== LRRC17 Leucine-rich repeat-containing protein 17 in Homo sapiens ==

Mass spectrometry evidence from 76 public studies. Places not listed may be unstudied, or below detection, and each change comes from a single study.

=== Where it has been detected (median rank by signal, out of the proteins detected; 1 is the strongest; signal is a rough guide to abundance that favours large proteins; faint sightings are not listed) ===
- arterial media [no. 290 of 670 (1 study)]
- midbrain organoids [no. 900 of 6300 (1 study)]
- thoracic aorta [no. 980 of 6800 (1 study)]
- astrocytes [no. 1100 of 5600 (1 study)]
- myotubes [no. 1200 of 4800 (1 study)]
- iPSC-derived astrocytes [no. 1500 of 6800 (3 studies, 690 to 3300)]
- aortic valve [no. 1100 of 3800 (1 study)]
- ovary [no. 860 of 2300 (1 study)]
- astrocytes (Homo sapiens with Human immunodeficiency virus 1 with Severe acute respiratory syndrome coronavirus 2) [no. 1400 of 5600 (1 study)]
- astrocytes (Homo sapiens with Severe acute respiratory syndrome coronavirus 2) [no. 1500 of 5600 (1 study)]
- aortic endothelial cells [no. 1900 of 8600 (1 study)]
- HUVEC [no. 2100 of 8900 (2 studies, 1800 to 2300)]
- iPSC-derived cardioids [no. 1500 of 4600 (1 study)]
- HFE145 cells [no. 1100 of 2400 (1 study)]
- carotid atherosclerotic plaque [no. 1500 of 4400 (1 study)]
- amnion [no. 1100 of 2100 (1 study)]
- nasal mucosa [no. 1600 of 4000 (1 study)]
- valve interstitial cells [no. 2200 of 7600 (1 study)]
- lung endothelial cells [no. 2300 of 8500 (1 study)]
- MRC-5 cells [no. 2000 of 5900 (1 study)]
- brain endothelial cells [no. 2500 of 8500 (1 study)]
- stem cell-derived cardiomyocyte aggregates [no. 1800 of 4000 (1 study)]
- MRC-5 cells (Homo sapiens with Simian adenovirus Y25 with Severe acute respiratory syndrome coronavirus 2) [no. 2200 of 5900 (1 study)]
- temporal artery [no. 1900 of 4200 (1 study)]
- left atrium [no. 2200 of 5300 (1 study)]
- left ventricle myocardium [no. 1700 of 2800 (1 study)]
- HFFF2 cells [no. 2700 of 6700 (1 study)]
- femoral artery [no. 2000 of 3600 (1 study)]
- right atrium [no. 2500 of 5300 (1 study)]
- blood outgrowth endothelial cells [no. 3400 of 8300 (1 study)]
- cardiac organoids [no. 2700 of 5100 (2 studies, 1700 to 3600)]
- kidney endothelial cells [no. 3600 of 8500 (1 study)]
- cerebral organoids [no. 3500 of 7500 (3 studies, 3200 to 3600)]
- occipital artery [no. 2600 of 4200 (1 study)]
- synovial membrane [no. 3400 of 7000 (1 study)]
- HFFF-TERT fibroblasts (Homo sapiens with human cytomegalovirus) [no. 3100 of 5800 (1 study)]
- liver endothelial cells [no. 3900 of 8400 (1 study)]
- left ventricle [no. 3000 of 5000 (1 study)]
- iPSC-derived astrocytes (Homo sapiens with JC polyomavirus) [no. 3700 of 7600 (1 study)]
- retinal pigment epithelium [no. 3700 of 7100 (1 study)]
- DAOY cells [no. 3800 of 7000 (1 study)]
- breast [no. 3900 of 7300 (1 study)]
- IMR-90 cells [no. 4100 of 7500 (1 study)]
- hepatic stellate cells [no. 4000 of 6400 (1 study)]
- cardiac endothelial cells [no. 4500 of 8400 (1 study)]
- GAMG cells [no. 4000 of 6600 (1 study)]
- TIG-3 cells [no. 4200 of 6700 (1 study)]
- bone marrow mesenchymal stem cells [no. 4300 of 7100 (1 study)]
- umbilical vein endothelial cells [no. 4200 of 6500 (1 study)]
- lentoid bodies [no. 5100 of 8700 (1 study)]
- mesenchymal stem cells [no. 4400 of 6300 (1 study)]

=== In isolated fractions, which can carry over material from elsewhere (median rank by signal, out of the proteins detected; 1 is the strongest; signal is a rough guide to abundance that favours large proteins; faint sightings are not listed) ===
- RPE-1 cells, cell-derived extracellular matrix [no. 75 of 1200 (1 study)]
- iPSC-derived cardiac fibroblast matrix, decellularized extracellular matrix [no. 180 of 5700 (1 study)]
- cardiac progenitor cells, extracellular vesicles [no. 87 of 960 (2 studies, 43 to 130)]
- lung fibroblasts, extracellular matrix [no. 120 of 850 (1 study)]
- breast fibroblasts, extracellular vesicles [no. 200 of 1100 (1 study)]
- engineered vascular tissue, ECM-enriched extract (guanidine) [no. 620 of 7800 (1 study)]
- myotubes, culture medium [no. 480 of 2500 (1 study)]
- iPSC-derived astrocytes, culture medium [no. 620 of 3100 (1 study)]

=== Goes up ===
- active MSC-EV preparations vs platelet lysate EV control [extracellular vesicles from conditioned medium of human bone marrow mesenchymal stromal cells vs extracellular vesicles prepared from unconditioned platelet lysate-supplemented culture medium]: 14x (n=3)
- embryoid body differentiation vs undifferentiated stem cells [embryoid bodies differentiated from human H9 embryonic stem cells vs human H9 embryonic stem cells]: 2.4x (n=3)
- replicative senescent vs proliferative [NP-40-insoluble fraction of human IMR90 lung fibroblasts]: 1.8x (n=4)
- replicative senescent vs proliferative, both ATP-supplemented [NP-40-insoluble fraction of human IMR90 lung fibroblasts]: 2.1x (n=4)
- replicative senescent vs proliferative [NP-40-soluble fraction of human IMR90 lung fibroblasts]: 2.1x (n=4)
- replicative senescent vs proliferative, both ATP-supplemented [NP-40-soluble fraction of human IMR90 lung fibroblasts]: 2.1x (n=4)
- replicative senescent vs proliferative [total lysate of human IMR90 lung fibroblasts]: 2.3x (n=4)
- serum starvation (0.01% FBS, 1 day) vs complete medium [proliferative early-passage human IMR90 lung fibroblasts]: 2.3x (n=3)
- replicative senescence vs proliferative [human IMR90 lung fibroblasts]: 1.5x (n=4)
- day 60 vs day 5 of maturation, cTnC D65A mutant [human iPSC-derived cardiomyocytes]: quantified only in D65A day 60 flat (n=3)
- iPSC-derived endothelial cells (day 21) vs undifferentiated iPSCs [human iPSC-derived endothelial cells vs human induced pluripotent stem cells]: quantified only in iEC (n=3)
- day 3 of neuronal differentiation vs undifferentiated iPSCs [human KOLF2.1J iPSCs differentiated into neurons in culture]: quantified only in day 3 (n=5)
- day 34 vs day 22 of differentiation [kidney organoids differentiated from human induced pluripotent stem cells]: 17x (n=3)
- TGF-β for 48 h (samples labelled tgfb_1ug) vs untreated [primary human kidney proximal tubular epithelial cells (hTECs) expanded in culture]: 1.3x (n=3)
- aortic valve stenosis vs mitral valve regurgitation [left ventricular myocardial tissue of human adults]: 1.9x (n=17)
- TGF-β1 vs untreated [human LX-2 hepatic stellate cell line lysates]: 2.1x (n=6)
- baicalein vs control, both stimulated with TGF-β1 [human MRC-5 lung fibroblast cells]: 1.6x (n=3)
- day 8 vs day 0 of neuronal induction, 2D culture [human ReNcell neural stem cells differentiated into neurons]: 2.2x (n=2)
- day 18 vs day 0 of neuronal induction, 2D culture [human ReNcell neural stem cells differentiated into neurons]: 3.2x (n=2)
- day 3 vs day 0 of neuronal induction, 3D culture [human ReNcell neural stem cells differentiated into neurons]: 2x (n=2)
- day 8 vs day 0 of neuronal induction, 3D culture [human ReNcell neural stem cells differentiated into neurons]: 2.8x (n=2)
- day 18 vs day 0 of neuronal induction, 3D culture [human ReNcell neural stem cells differentiated into neurons]: 4.1x (n=2)
- day 60 vs day 40 [intact dorsal forebrain-enriched telencephalic organoids grown from human H9 embryonic stem cells]: 1.5x (n=3)
- RAD23B siRNA vs non-targeting control siRNA, in etoposide-induced senescent cells [human WI-38 fibroblasts made senescent by etoposide treatment]: 1.4x (n=4)

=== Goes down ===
- term vs second trimester gestation [extracellular vesicles isolated from human amniotic fluid]: 8.3x (n=6)
- CHIR99021 plus IFN-gamma vs untreated [concentrated conditioned medium of human bone marrow-derived multipotent stromal cells cultured in serum-free medium]: 1.6x (n=4)
- triple-negative breast tumor vs matched adjacent non-tumor tissue [surgically resected breast tissue from patients with triple-negative breast cancer]: 2.5x (n=9)
- testosterone, follistatin and myokine cocktail combined vs untreated [human embryonic stem cell-derived skeletal muscle myotubes (GENEA016 line) differentiated in culture]: 2x (n=3)
- follistatin vs untreated [human embryonic stem cell-derived skeletal muscle myotubes (GENEA016 line) differentiated in culture]: 2.2x (n=3)
- vaccinia virus 4 h vs 18 h mock [human HFFF-TERT fibroblasts]: 2x (n=3)
- vaccinia virus 6 h vs 18 h mock [human HFFF-TERT fibroblasts]: 1.8x (n=3)
- vaccinia virus 8 h vs 18 h mock [human HFFF-TERT fibroblasts]: 1.9x (n=3)
- vaccinia virus 12 h vs 18 h mock [human HFFF-TERT fibroblasts]: 2.1x (n=3)
- vaccinia virus 18 h vs 18 h mock [human HFFF-TERT fibroblasts]: 1.8x (n=3)
- differentiation day 1 (24 h) vs proliferating myoblasts (day -1) [immortalized human KM155C25 skeletal muscle satellite cells]: 2.1x (n=3)
- differentiation day 2 (48 h) vs proliferating myoblasts (day -1) [immortalized human KM155C25 skeletal muscle satellite cells]: 2.1x (n=3)
- differentiation day 3 (72 h) vs proliferating myoblasts (day -1) [immortalized human KM155C25 skeletal muscle satellite cells]: 1.8x (n=3)
- differentiation day 4 (96 h) vs proliferating myoblasts (day -1) [immortalized human KM155C25 skeletal muscle satellite cells]: 1.7x (n=3)
- large cell carcinoma vs adenocarcinoma [early-stage non-small cell lung cancer tumours]: 1.5x (n=22)
- crenolanib vs PDGFB [conditioned medium of human pancreatic stellate cells]: 1.7x (n=3)
- 12 h after enzymatic dissociation vs undissociated monolayer [human induced pluripotent stem cell-derived retinal pigment epithelium monolayers]: 2.4x (n=3)
- 48 h after enzymatic dissociation vs undissociated monolayer [human induced pluripotent stem cell-derived retinal pigment epithelium monolayers]: 1.7x (n=3)
- 10 µM TBBPS vs DMSO (4 days) [in vitro differentiated human SGBS adipocytes]: 1.8x (n=4)
- differentiation for 10 days vs undifferentiated, wild type [human SH-SY5Y neuroblastoma cells]: 9.9x (n=3)

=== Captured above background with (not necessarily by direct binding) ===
- guanidine-extracted ECM-enriched fraction vs tissue lysis buffer soluble fraction [engineered vascular tissues (fibrin-based 3D hydrogels) from primary human aortic smooth muscle cells, deglycosylated]: 6.6x (n=7)

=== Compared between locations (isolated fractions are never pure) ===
- CAF secretome vs colorectal cancer cell secretome [Homo sapiens culture medium]: 2.8x higher (n=9)
- P1 subpopulation vs unfractionated bulk sEVs [Homo sapiens cardiac progenitor cells extracellular vesicles]: 4.4x lower (n=4)
- P2 subpopulation vs unfractionated bulk sEVs [Homo sapiens cardiac progenitor cells extracellular vesicles]: 1.6x higher (n=4)
- P1 vs P2 subpopulation [small extracellular vesicles from human cardiac progenitor cell cultures, SEC-separated]: 6.5x lower (n=4)
- extracellular vesicle fraction vs soluble factor fraction [serum-free conditioned medium of human MRC5 lung fibroblasts]: 3x higher (n=5)